Proteome of human stem cell-derived cardiac microtissues without macrophages, day 3 (1 to 275 of 3304)

Engineered cardiac microtissues were built from cardiomyocytes and fibroblasts derived from human embryonic stem cells. The cells were seeded around a supporting wire in a hydrogel, where they compact and begin to contract. Whole microtissues were harvested three days after formation, without any added macrophages.

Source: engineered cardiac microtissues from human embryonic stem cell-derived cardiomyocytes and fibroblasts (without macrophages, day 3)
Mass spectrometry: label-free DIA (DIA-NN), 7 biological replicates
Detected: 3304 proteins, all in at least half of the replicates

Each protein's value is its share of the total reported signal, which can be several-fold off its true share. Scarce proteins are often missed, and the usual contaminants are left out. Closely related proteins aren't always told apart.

| gene | accession | protein name | amount (ppm) | detected in |
| --- | --- | --- | --- | --- |
| ACTB | P60709 | Actin, cytoplasmic 1 | 54000 | 7/7 |
| MYH6 | P13533 | Myosin-6 | 38000 | 7/7 |
| ACTA1 | P68133 | Actin, alpha skeletal muscle | 35000 | 7/7 |
| H2BC12/H2BC12L/H2BC5/… | O60814 | Histone H2B type 1-K | 33000 | 7/7 |
| H2AC20/H2AC18 | Q16777 | Histone H2A type 2-C | 27000 | 7/7 |
| TUBA1C | Q9BQE3 | Tubulin alpha-1C chain | 16000 | 7/7 |
| EEF1A2 | Q05639 | Elongation factor 1-alpha 2 | 13000 | 7/7 |
| GAPDH | P04406 | Glyceraldehyde-3-phosphate dehydrogenase | 12000 | 7/7 |
| TUBB | P07437 | Tubulin beta chain | 10000 | 7/7 |
| HSPB1 | P04792 | Heat shock protein beta-1 | 10000 | 7/7 |
| H4C1 | P62805 | Histone H4 | 9500 | 7/7 |
| HSPE1 | P61604 | 10 kDa heat shock protein, mitochondrial | 8100 | 7/7 |
| ATP5F1A | P25705 | ATP synthase F(1) complex subunit alpha, mitochondrial | 7100 | 7/7 |
| ATP5F1B | P06576 | ATP synthase F(1) complex subunit beta, mitochondrial | 6000 | 7/7 |
| MYL4 | P12829 | Myosin light chain 4 | 5300 | 7/7 |
| MDH2 | P40926 | Malate dehydrogenase, mitochondrial | 5200 | 7/7 |
| VIM | P08670 | Vimentin | 5100 | 7/7 |
| MYL7 | Q01449 | Myosin regulatory light chain 2, atrial isoform | 5000 | 7/7 |
| MYL3 | P08590 | Myosin light chain 3 | 4900 | 7/7 |
| EEF1A1/EEF1A1P5 | P68104 | Elongation factor 1-alpha 1 | 4700 | 7/7 |
| PPIA | P62937 | Peptidyl-prolyl cis-trans isomerase A | 4700 | 7/7 |
| SLC25A6 | P12236 | ADP/ATP translocase 3 | 3900 | 7/7 |
| TPM1 | P09493 | Tropomyosin alpha-1 chain | 3900 | 7/7 |
| MYH7 | P12883 | Myosin-7 | 3800 | 7/7 |
| ACTG2 | P63267 | Actin, gamma-enteric smooth muscle | 3600 | 7/7 |
| HSPA8 | P11142 | Heat shock cognate 71 kDa protein | 3400 | 7/7 |
| FLNC | Q14315 | Filamin-C | 3400 | 7/7 |
| HNRNPA2B1 | P22626 | Heterogeneous nuclear ribonucleoproteins A2/B1 | 3200 | 7/7 |
| SLC25A3 | Q00325 | Solute carrier family 25 member 3 | 3200 | 7/7 |
| RPL27A | P46776 | Large ribosomal subunit protein uL15 | 3100 | 7/7 |
| TLN1 | Q9Y490 | Talin-1 | 3100 | 7/7 |
| LDHA | P00338 | L-lactate dehydrogenase A chain | 3000 | 7/7 |
| ENO1 | P06733 | Alpha-enolase | 2900 | 7/7 |
| COL1A1 | P02452 | Collagen alpha-1(I) chain | 2900 | 7/7 |
| COL1A2 | P08123 | Collagen alpha-2(I) chain | 2900 | 7/7 |
| HSPD1 | P10809 | 60 kDa heat shock protein, mitochondrial | 2800 | 7/7 |
| PKM | P14618 | Pyruvate kinase PKM | 2800 | 7/7 |
| TRAP1 | Q12931 | Heat shock protein 75 kDa, mitochondrial | 2800 | 7/7 |
| TUBB4B | P68371 | Tubulin beta-4B chain | 2700 | 7/7 |
| YWHAE | P62258 | 14-3-3 protein epsilon | 2700 | 7/7 |
| SLC25A4 | P12235 | ADP/ATP translocase 1 | 2700 | 7/7 |
| ANXA6 | P08133 | Annexin A6 | 2600 | 7/7 |
| MDH1 | P40925 | Malate dehydrogenase, cytoplasmic | 2600 | 7/7 |
| HNRNPA1 | P09651 | Heterogeneous nuclear ribonucleoprotein A1 | 2600 | 7/7 |
| H1-4 | P10412 | Histone H1.4 | 2600 | 7/7 |
| MIF | P14174 | Macrophage migration inhibitory factor | 2600 | 7/7 |
| SERPINH1 | P50454 | Serpin H1 | 2500 | 7/7 |
| SLC25A5 | P05141 | ADP/ATP translocase 2 | 2500 | 7/7 |
| H3-7 | Q5TEC6 | Histone H3-7 | 2500 | 7/7 |
| HSP90B1 | P14625 | Endoplasmin | 2500 | 7/7 |
| PFN1 | P07737 | Profilin-1 | 2400 | 7/7 |
| H1-5 | P16401 | Histone H1.5 | 2400 | 7/7 |
| PRDX1 | Q06830 | Peroxiredoxin-1 | 2400 | 7/7 |
| TUBA4A | P68366 | Tubulin alpha-4A chain | 2400 | 7/7 |
| RPL29 | P47914 | Large ribosomal subunit protein eL29 | 2300 | 6/7 |
| HSP90AA1 | P07900 | Heat shock protein HSP 90-alpha | 2300 | 7/7 |
| IDH2 | P48735 | Isocitrate dehydrogenase [NADP], mitochondrial | 2300 | 7/7 |
| RPL14 | P50914 | Large ribosomal subunit protein eL14 | 2300 | 7/7 |
| CFL1 | P23528 | Cofilin-1 | 2300 | 7/7 |
| RPL18 | Q07020 | Large ribosomal subunit protein eL18 | 2200 | 7/7 |
| HSP90AB1 | P08238 | Heat shock protein HSP 90-beta | 2200 | 7/7 |
| OBSCN | Q5VST9 | Obscurin | 2200 | 7/7 |
| ALDOA | P04075 | Fructose-bisphosphate aldolase A | 2200 | 7/7 |
| MSN | P26038 | Moesin | 2100 | 7/7 |
| HSPA5 | P11021 | Endoplasmic reticulum chaperone BiP | 2100 | 7/7 |
| ANXA2 | P07355 | Annexin A2 | 2100 | 7/7 |
| PGAM1 | P18669 | Phosphoglycerate mutase 1 | 2100 | 7/7 |
| ACSL3 | O95573 | Fatty acid CoA ligase Acsl3 | 2000 | 7/7 |
| MYH9 | P35579 | Myosin-9 | 1900 | 7/7 |
| PRDX3 | P30048 | Thioredoxin-dependent peroxide reductase, mitochondrial | 1900 | 7/7 |
| RPS7 | P62081 | Small ribosomal subunit protein eS7 | 1900 | 7/7 |
| ATP1B1 | P05026 | Sodium/potassium-transporting ATPase subunit beta-1 | 1900 | 7/7 |
| MT-CO2 | P00403 | Cytochrome c oxidase subunit 2 | 1800 | 7/7 |
| PGK1 | P00558 | Phosphoglycerate kinase 1 | 1700 | 7/7 |
| MACROH2A1 | O75367 | Core histone macro-H2A.1 | 1700 | 7/7 |
| ATP1A1 | P05023 | Sodium/potassium-transporting ATPase subunit alpha-1 | 1700 | 7/7 |
| TNNI1 | P19237 | Troponin I, slow skeletal muscle | 1600 | 7/7 |
| HNRNPU | Q00839 | Heterogeneous nuclear ribonucleoprotein U | 1600 | 7/7 |
| ATP5MF | P56134 | ATP synthase F(0) complex subunit f, mitochondrial | 1600 | 7/7 |
| PFKP | Q01813 | ATP-dependent 6-phosphofructokinase, platelet type | 1600 | 7/7 |
| EIF4A1 | P60842 | Eukaryotic initiation factor 4A-I | 1600 | 7/7 |
| TPI1 | P60174 | Triosephosphate isomerase | 1600 | 7/7 |
| HSPA9 | P38646 | Stress-70 protein, mitochondrial | 1600 | 7/7 |
| TNNT2 | P45379 | Troponin T, cardiac muscle | 1500 | 7/7 |
| VDAC2 | P45880 | Non-selective voltage-gated ion channel VDAC2 | 1500 | 7/7 |
| TTN | Q8WZ42 | Titin | 1500 | 7/7 |
| PSMB1 | P20618 | Proteasome subunit beta type-1 | 1500 | 7/7 |
| SRSF3 | P84103 | Serine/arginine-rich splicing factor 3 | 1500 | 7/7 |
| CTSD | P07339 | Cathepsin D | 1500 | 7/7 |
| LDHB | P07195 | L-lactate dehydrogenase B chain | 1500 | 7/7 |
| CKAP4 | Q07065 | Cytoskeleton-associated protein 4 | 1400 | 7/7 |
| RPL11 | P62913 | Large ribosomal subunit protein uL5 | 1400 | 7/7 |
| CS | O75390 | Citrate synthase, mitochondrial | 1400 | 7/7 |
| CALR | P27797 | Calreticulin | 1400 | 7/7 |
| HNRNPC | P07910 | Heterogeneous nuclear ribonucleoproteins C1/C2 | 1400 | 7/7 |
| PSMD14 | O00487 | 26S proteasome non-ATPase regulatory subunit 14 | 1400 | 7/7 |
| PDIA3 | P30101 | Protein disulfide-isomerase A3 | 1400 | 7/7 |
| NID1 | P14543 | Nidogen-1 | 1400 | 7/7 |
| ANXA5 | P08758 | Annexin A5 | 1300 | 7/7 |
| RAB1B | Q9H0U4 | Ras-related protein Rab-1B | 1300 | 7/7 |
| ETFB | P38117 | Electron transfer flavoprotein subunit beta | 1300 | 7/7 |
| DCN | P07585 | Decorin | 1300 | 7/7 |
| VDAC1 | P21796 | Non-selective voltage-gated ion channel VDAC1 | 1300 | 7/7 |
| H2BC20P/H2BC19P | Q6DN03 | Putative histone H2B type 2-C | 1300 | 7/7 |
| RPL18A | Q02543 | Large ribosomal subunit protein eL20 | 1300 | 7/7 |
| RPS3 | P23396 | Small ribosomal subunit protein uS3 | 1300 | 7/7 |
| MYBPC3 | Q14896 | Myosin-binding protein C, cardiac-type | 1300 | 7/7 |
| MTCH1 | Q9NZJ7 | Mitochondrial carrier homolog 1 | 1300 | 7/7 |
| PRDX2 | P32119 | Peroxiredoxin-2 | 1300 | 7/7 |
| GNAI2 | P04899 | Guanine nucleotide-binding protein G(i) subunit alpha-2 | 1300 | 7/7 |
| BSG | P35613 | Basigin | 1200 | 7/7 |
| NCL | P19338 | Nucleolin | 1200 | 7/7 |
| TUFM | P49411 | Elongation factor Tu, mitochondrial | 1200 | 7/7 |
| ACTN2 | P35609 | Alpha-actinin-2 | 1200 | 7/7 |
| CLIC1 | O00299 | Chloride intracellular channel protein 1 | 1200 | 7/7 |
| HNRNPD | Q14103 | Heterogeneous nuclear ribonucleoprotein D0 | 1200 | 7/7 |
| ATP5F1C | P36542 | ATP synthase F(1) complex subunit gamma, mitochondrial | 1200 | 7/7 |
| CLTC | Q00610 | Clathrin heavy chain 1 | 1200 | 7/7 |
| RPL7 | P18124 | Large ribosomal subunit protein uL30 | 1200 | 7/7 |
| CTSB | P07858 | Cathepsin B | 1200 | 7/7 |
| STOM | P27105 | Stomatin | 1200 | 7/7 |
| ATP5MG | O75964 | ATP synthase F(0) complex subunit g, mitochondrial | 1200 | 7/7 |
| A1BG | P04217 | Alpha-1B-glycoprotein | 1100 | 7/7 |
| HNRNPK | P61978 | Heterogeneous nuclear ribonucleoprotein K | 1100 | 7/7 |
| ATP5PO | P48047 | ATP synthase peripheral stalk subunit OSCP, mitochondrial | 1100 | 7/7 |
| LGALS1 | P09382 | Galectin-1 | 1100 | 7/7 |
| RPS18 | P62269 | Small ribosomal subunit protein uS13 | 1100 | 7/7 |
| PRDX6 | P30041 | Peroxiredoxin-6 | 1100 | 7/7 |
| MYL2 | P10916 | Myosin regulatory light chain 2, ventricular/cardiac muscle isoform | 1100 | 7/7 |
| CANX | P27824 | Calnexin | 1100 | 7/7 |
| IARS1 | P41252 | Isoleucine--tRNA ligase, cytoplasmic | 1100 | 7/7 |
| PDHB | P11177 | Pyruvate dehydrogenase E1 component subunit beta, mitochondrial | 1100 | 7/7 |
| RPS9 | P46781 | Small ribosomal subunit protein uS4 | 1000 | 7/7 |
| RPL13 | P26373 | Large ribosomal subunit protein eL13 | 1000 | 7/7 |
| RPL4 | P36578 | Large ribosomal subunit protein uL4 | 1000 | 7/7 |
| MYH13 | Q9UKX3 | Myosin-13 | 1000 | 7/7 |
| RPS16 | P62249 | Small ribosomal subunit protein uS9 | 1000 | 7/7 |
| RPL30 | P62888 | Large ribosomal subunit protein eL30 | 1000 | 7/7 |
| YWHAZ | P63104 | 14-3-3 protein zeta/delta | 990 | 7/7 |
| CSRP3 | P50461 | Cysteine and glycine-rich protein 3 | 980 | 7/7 |
| RPL22 | P35268 | Large ribosomal subunit protein eL22 | 970 | 7/7 |
| RPS8 | P62241 | Small ribosomal subunit protein eS8 | 950 | 7/7 |
| LMNA | P02545 | Prelamin-A/C | 940 | 7/7 |
| RPL7A | P62424 | Large ribosomal subunit protein eL8 | 940 | 7/7 |
| ATP5PD | O75947 | ATP synthase peripheral stalk subunit d, mitochondrial | 920 | 7/7 |
| ATP2A2 | P16615 | Sarcoplasmic/endoplasmic reticulum calcium ATPase 2 | 920 | 7/7 |
| RPL26/RPL26L1 | P61254 | Large ribosomal subunit protein uL24 | 910 | 7/7 |
| MYL6 | P60660 | Myosin light polypeptide 6 | 910 | 7/7 |
| TUBB6 | Q9BUF5 | Tubulin beta-6 chain | 900 | 7/7 |
| RPL15 | P61313 | Large ribosomal subunit protein eL15 | 900 | 7/7 |
| HK1 | P19367 | Hexokinase-1 | 890 | 7/7 |
| RPN1 | P04843 | Dolichyl-diphosphooligosaccharide--protein glycosyltransferase subunit 1 | 890 | 7/7 |
| RPL27 | P61353 | Large ribosomal subunit protein eL27 | 890 | 7/7 |
| SRSF7 | Q16629 | Serine/arginine-rich splicing factor 7 | 870 | 7/7 |
| ETFA | P13804 | Electron transfer flavoprotein subunit alpha, mitochondrial | 870 | 7/7 |
| FH | P07954 | Fumarate hydratase, mitochondrial | 870 | 7/7 |
| GPI | P06744 | Glucose-6-phosphate isomerase | 860 | 7/7 |
| GSTP1 | P09211 | Glutathione S-transferase P | 860 | 7/7 |
| P4HB | P07237 | Protein disulfide-isomerase | 860 | 7/7 |
| NID2 | Q14112 | Nidogen-2 | 860 | 7/7 |
| ACO2 | Q99798 | Aconitate hydratase, mitochondrial | 860 | 7/7 |
| RPL6 | Q02878 | Large ribosomal subunit protein eL6 | 860 | 7/7 |
| UBA1 | P22314 | Ubiquitin-like modifier-activating enzyme 1 | 860 | 7/7 |
| RPL31 | P62899 | Large ribosomal subunit protein eL31 | 850 | 7/7 |
| FAM162A | Q96A26 | Protein FAM162A | 840 | 7/7 |
| RAN | P62826 | GTP-binding nuclear protein Ran | 840 | 7/7 |
| EEF2 | P13639 | Elongation factor 2 | 840 | 7/7 |
| ORM1 | P02763 | Alpha-1-acid glycoprotein 1 | 840 | 7/7 |
| PRDX5 | P30044 | Peroxiredoxin-5, mitochondrial | 840 | 7/7 |
| H1-0 | P07305 | Histone H1.0 | 830 | 7/7 |
| TGM2 | P21980 | Protein-glutamine gamma-glutamyltransferase 2 | 830 | 7/7 |
| PRKDC | P78527 | DNA-dependent protein kinase catalytic subunit | 830 | 7/7 |
| RPLP2 | P05387 | Large ribosomal subunit protein P2 | 820 | 7/7 |
| RPL21 | P46778 | Large ribosomal subunit protein eL21 | 820 | 7/7 |
| ATP5F1D | P30049 | ATP synthase F(1) complex subunit delta, mitochondrial | 810 | 7/7 |
| FABP3 | P05413 | Fatty acid-binding protein, heart | 810 | 7/7 |
| PYGM | P11217 | Glycogen phosphorylase, muscle form | 810 | 7/7 |
| PHB1 | P35232 | Prohibitin 1 | 810 | 7/7 |
| DDOST | P39656 | Dolichyl-diphosphooligosaccharide--protein glycosyltransferase 48 kDa subunit | 800 | 7/7 |
| COX4I1 | P13073 | Cytochrome c oxidase subunit 4 isoform 1, mitochondrial | 800 | 7/7 |
| SOD2 | P04179 | Superoxide dismutase [Mn], mitochondrial | 800 | 7/7 |
| DDX39B | Q13838 | Spliceosome RNA helicase DDX39B | 790 | 7/7 |
| CYCS | P99999 | Cytochrome c | 790 | 7/7 |
| PHB2 | Q99623 | Prohibitin-2 | 790 | 7/7 |
| HADHB | P55084 | Trifunctional enzyme subunit beta, mitochondrial | 790 | 7/7 |
| ANXA1 | P04083 | Annexin A1 | 790 | 7/7 |
| SLC2A1 | P11166 | Solute carrier family 2, facilitated glucose transporter member 1 | 780 | 7/7 |
| RPL3 | P39023 | Large ribosomal subunit protein uL3 | 770 | 7/7 |
| APMAP | Q9HDC9 | Adipocyte plasma membrane-associated protein | 770 | 7/7 |
| HADHA | P40939 | Trifunctional enzyme subunit alpha, mitochondrial | 770 | 7/7 |
| MYL9 | P24844 | Myosin regulatory light polypeptide 9 | 770 | 7/7 |
| ATP5PF | P18859 | ATP synthase peripheral stalk subunit F6, mitochondrial | 770 | 7/7 |
| EIF5A | P63241 | Eukaryotic translation initiation factor 5A-1 | 760 | 7/7 |
| RPS27A | P62979 | Ubiquitin-ribosomal protein eS31 fusion protein | 750 | 7/7 |
| LRPPRC | P42704 | Leucine-rich PPR motif-containing protein, mitochondrial | 750 | 7/7 |
| SLC2A3 | P11169 | Solute carrier family 2, facilitated glucose transporter member 3 | 740 | 7/7 |
| ACLY | P53396 | ATP-citrate synthase | 730 | 7/7 |
| PDHA1 | P08559 | Pyruvate dehydrogenase E1 component subunit alpha, somatic form, mitochondrial | 730 | 7/7 |
| SLC25A20 | O43772 | Mitochondrial carnitine/acylcarnitine carrier protein | 730 | 7/7 |
| CKM | P06732 | Creatine kinase M-type | 730 | 7/7 |
| TMED1 | Q13445 | Transmembrane emp24 domain-containing protein 1 | 720 | 7/7 |
| CYB5R3 | P00387 | NADH-cytochrome b5 reductase 3 | 720 | 7/7 |
| COX5B | P10606 | Cytochrome c oxidase subunit 5B, mitochondrial | 720 | 7/7 |
| GANAB | Q14697 | Neutral alpha-glucosidase AB | 710 | 7/7 |
| ATP5PB | P24539 | ATP synthase peripheral stalk subunit b, mitochondrial | 710 | 7/7 |
| FN1 | P02751 | Fibronectin | 710 | 7/7 |
| GPNMB | Q14956 | Transmembrane glycoprotein NMB | 710 | 7/7 |
| NPM1 | P06748 | Nucleophosmin | 710 | 7/7 |
| IGF2BP1 | Q9NZI8 | Insulin-like growth factor 2 mRNA-binding protein 1 | 710 | 7/7 |
| RPS4X | P62701 | Small ribosomal subunit protein eS4, X isoform | 710 | 7/7 |
| SRSF1 | Q07955 | Serine/arginine-rich splicing factor 1 | 700 | 7/7 |
| BGN | P21810 | Biglycan | 700 | 7/7 |
| PCBP1 | Q15365 | Poly(rC)-binding protein 1 | 700 | 7/7 |
| LAMP2 | P13473 | Lysosome-associated membrane glycoprotein 2 | 700 | 7/7 |
| PDIA6 | Q15084 | Protein disulfide-isomerase A6 | 700 | 7/7 |
| OGDH | Q02218 | 2-oxoglutarate dehydrogenase complex component E1 | 700 | 7/7 |
| SRSF6 | Q13247 | Serine/arginine-rich splicing factor 6 | 700 | 7/7 |
| ARL6IP5 | O75915 | PRA1 family protein 3 | 700 | 7/7 |
| LDB3 | O75112 | LIM domain-binding protein 3 | 700 | 7/7 |
| HSPA1A/HSPA1B | P0DMV8 | Heat shock 70 kDa protein 1A | 700 | 7/7 |
| ARF4 | P18085 | ADP-ribosylation factor 4 | 700 | 7/7 |
| RPS11 | P62280 | Small ribosomal subunit protein uS17 | 700 | 7/7 |
| KRT8 | P05787 | Keratin, type II cytoskeletal 8 | 700 | 7/7 |
| VDAC3 | Q9Y277 | Non-selective voltage-gated ion channel VDAC3 | 690 | 7/7 |
| RPS6 | P62753 | Small ribosomal subunit protein eS6 | 690 | 7/7 |
| FHL2 | Q14192 | Four and a half LIM domains protein 2 | 690 | 7/7 |
| CALM1/CALM2/CALM3 | P0DP23 | Calmodulin-1 | 690 | 7/7 |
| VCP | P55072 | Transitional endoplasmic reticulum ATPase | 680 | 7/7 |
| LAMP1 | P11279 | Lysosome-associated membrane glycoprotein 1 | 680 | 7/7 |
| FMOD | Q06828 | Fibromodulin | 680 | 7/7 |
| FKBP10 | Q96AY3 | Peptidyl-prolyl cis-trans isomerase FKBP10 | 680 | 7/7 |
| COL6A2 | P12110 | Collagen alpha-2(VI) chain | 680 | 7/7 |
| RPL36 | Q9Y3U8 | Large ribosomal subunit protein eL36 | 670 | 7/7 |
| RPS25 | P62851 | Small ribosomal subunit protein eS25 | 670 | 7/7 |
| ECHS1 | P30084 | Enoyl-CoA hydratase, mitochondrial | 670 | 7/7 |
| MGST3 | O14880 | Glutathione S-transferase 3, mitochondrial | 670 | 7/7 |
| VAT1 | Q99536 | Synaptic vesicle membrane protein VAT-1 homolog | 670 | 7/7 |
| RPS3A | P61247 | Small ribosomal subunit protein eS1 | 660 | 7/7 |
| RPS2 | P15880 | Small ribosomal subunit protein uS5 | 660 | 7/7 |
| WDR1 | O75083 | WD repeat-containing protein 1 | 660 | 7/7 |
| HNRNPA3 | P51991 | Heterogeneous nuclear ribonucleoprotein A3 | 660 | 7/7 |
| DLST | P36957 | Dihydrolipoyllysine-residue succinyltransferase component of 2-oxoglutarate dehydrogenase complex, mitochondrial | 660 | 7/7 |
| FDPS | P14324 | Farnesyl pyrophosphate synthase | 650 | 7/7 |
| COX5A | P20674 | Cytochrome c oxidase subunit 5A, mitochondrial | 650 | 7/7 |
| PSAP | P07602 | Prosaposin | 650 | 7/7 |
| RPSA | P08865 | Small ribosomal subunit protein uS2 | 650 | 7/7 |
| COX7A2 | P14406 | Cytochrome c oxidase subunit 7A2, mitochondrial | 650 | 7/7 |
| ACTN1 | P12814 | Alpha-actinin-1 | 650 | 7/7 |
| EEF1G | P26641 | Elongation factor 1-gamma | 640 | 7/7 |
| ACTN4 | O43707 | Alpha-actinin-4 | 640 | 7/7 |
| FLOT2 | Q14254 | Flotillin-2 | 640 | 7/7 |
| NDUFV2 | P19404 | NADH dehydrogenase [ubiquinone] flavoprotein 2, mitochondrial | 640 | 7/7 |
| HNRNPH1 | P31943 | Heterogeneous nuclear ribonucleoprotein H | 640 | 7/7 |
| AHNAK | Q09666 | Neuroblast differentiation-associated protein AHNAK | 640 | 7/7 |
| UQCRH | P07919 | Cytochrome b-c1 complex subunit 6, mitochondrial | 630 | 7/7 |
| NUMA1 | Q14980 | Nuclear mitotic apparatus protein 1 | 630 | 7/7 |
| NAP1L1 | P55209 | Nucleosome assembly protein 1-like 1 | 630 | 7/7 |
| RACK1 | P63244 | Small ribosomal subunit protein RACK1 | 630 | 7/7 |
| FABP5 | Q01469 | Fatty acid-binding protein 5 | 620 | 7/7 |
| PAFAH1B2 | P68402 | Platelet-activating factor acetylhydrolase IB subunit alpha2 | 610 | 7/7 |
| PPP2CA | P67775 | Serine/threonine-protein phosphatase 2A catalytic subunit alpha isoform | 600 | 7/7 |
| RPS15A | P62244 | Small ribosomal subunit protein uS8 | 600 | 7/7 |
| GSN | P06396 | Gelsolin | 600 | 7/7 |
| RPS23 | P62266 | Small ribosomal subunit protein uS12 | 600 | 7/7 |
| UNC45B | Q8IWX7 | Protein unc-45 homolog B | 600 | 7/7 |
| SLC25A11 | Q02978 | Mitochondrial 2-oxoglutarate/malate carrier protein | 590 | 7/7 |
| RPL24 | P83731 | Large ribosomal subunit protein eL24 | 590 | 7/7 |
| EEF1B2 | P24534 | Elongation factor 1-beta | 590 | 7/7 |
| PDLIM5 | Q96HC4 | PDZ and LIM domain protein 5 | 590 | 7/7 |
| PCBP2 | Q15366 | Poly(rC)-binding protein 2 | 590 | 7/7 |
| ATP5ME | P56385 | ATP synthase F(0) complex subunit e, mitochondrial | 570 | 7/7 |
| NIPSNAP1 | Q9BPW8 | Protein NipSnap homolog 1 | 570 | 7/7 |
| AIFM1 | O95831 | Apoptosis-inducing factor 1, mitochondrial | 570 | 7/7 |
| UQCRC1 | P31930 | Cytochrome b-c1 complex subunit 1, mitochondrial | 560 | 7/7 |
| ITGB1 | P05556 | Integrin beta-1 | 560 | 7/7 |

Cytoskeletal actin, cardiac myosin heavy chain MYH6 and core histones lead the list. The atrial and embryonic light chains MYL7 and MYL4 are prominent, along with skeletal alpha-actin, as expected for immature stem cell-derived cardiomyocytes. Collagen I chains and vimentin reflect the fibroblast component.